== OsJ_32540 (Pyruvate kinase) in Oryza sativa [B9G748] ==

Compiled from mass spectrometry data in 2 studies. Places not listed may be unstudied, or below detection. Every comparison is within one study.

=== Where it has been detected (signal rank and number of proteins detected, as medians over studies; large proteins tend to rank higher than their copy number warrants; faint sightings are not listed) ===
  seed [rank 1300 of 6000 (1 study)]
  leaf [rank 3000 of 7700 (2 studies, 720 to 5200)]

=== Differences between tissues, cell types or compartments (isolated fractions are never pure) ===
  Oryza sativa; seed vs leaf: 1.8× lower (n=3)